## Hydrophobic compounds in freeze-dried raw corn kernels (Zea mays, Dent bicolor)

Bicolor corn (listed as Dent bicolor) was bought at grocery stores and its edible part was chopped, freeze-dried and ground to a powder. Extracts were profiled by reverse-phase liquid chromatography–mass spectrometry in positive ion mode, a setup suited to hydrophobic compounds such as membrane lipids, vitamin E forms, sterols and carotenoids.

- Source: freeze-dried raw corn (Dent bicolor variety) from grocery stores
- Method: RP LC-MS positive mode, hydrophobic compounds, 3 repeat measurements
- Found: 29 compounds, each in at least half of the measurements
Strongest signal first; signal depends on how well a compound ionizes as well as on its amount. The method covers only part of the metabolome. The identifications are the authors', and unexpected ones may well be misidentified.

gamma-Tocopherol or beta-Tocopherol; Sphingadienine; Phytosphingosine; Carotene diol; DGDG 18:2_18:2 (tentative); MGDG 18:2_18:2 (tentative); Dehydrophytosphingosine (tentative); PA 18:2_18:2 (tentative); DGDG 16:0/18:2 (tentative); gamma-Tocotrienol; alpha-Tocotrienol; beta-Sitosterol; PA 16:0_18:2 (tentative).
MGDG 18:2/18:3 (tentative); PG 16:0_18:2; DGDG 18:2/18:3 (tentative); PA 18:1_18:2 (tentative); MGDG 16:0_18:2 (tentative); PG 16:0_18:1; MGMG 18:3 (tentative); Sphinganine; Campesterol; Cer 18:0;O3/16:0; PA 16:0_18:3 (tentative); DGMG 18:3 (tentative); 13-HODE or 9-HODE.
Stigmastadienone; Stigmasterol; PA 16:0_18:1.

Vitamin E forms stand out: a gamma- or beta-tocopherol (the two cannot be told apart here) leads the list, with gamma- and alpha-tocotrienol also present, as expected for cereal grain. Free long-chain sphingoid bases such as sphingadienine and phytosphingosine rank high, and 'carotene diol' most likely corresponds to a xanthophyll such as lutein or zeaxanthin. Many of the glycerolipid species are tentative annotations.